Arabidopsis thaliana SMEK1 – At3g06670/T8E24.10

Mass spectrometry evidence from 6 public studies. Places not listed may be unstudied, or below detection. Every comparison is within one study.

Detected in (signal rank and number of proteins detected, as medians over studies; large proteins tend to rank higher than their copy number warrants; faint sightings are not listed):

* mature pollen [no. 2500 of 3700 (1 study)]
* root [no. 3200 of 4800 (1 study)]
* seed [no. 4800 of 7800 (1 study)]
* seedling [no. 4600 of 6800 (1 study)]
* whole plant [no. 6200 of 10000 (1 study)]

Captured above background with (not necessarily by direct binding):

* YFP-RH3 pull-down vs untransformed control, Pst DC3000 hrcC- inoculated [anti-GFP pull-downs from leaves of adult Arabidopsis thaliana plants inoculated with Pseudomonas syringae pv. tomato DC3000 hrcC-]: quantified only in RH3 hrcC- (n=3)
* YFP-RH3 pull-down vs untransformed control, Pst DC3000 (HopZ1a) inoculated [anti-GFP pull-downs from leaves of adult Arabidopsis thaliana plants inoculated with Pseudomonas syringae pv. tomato DC3000 (HopZ1a)]: quantified only in RH3 HopZ1a (n=3)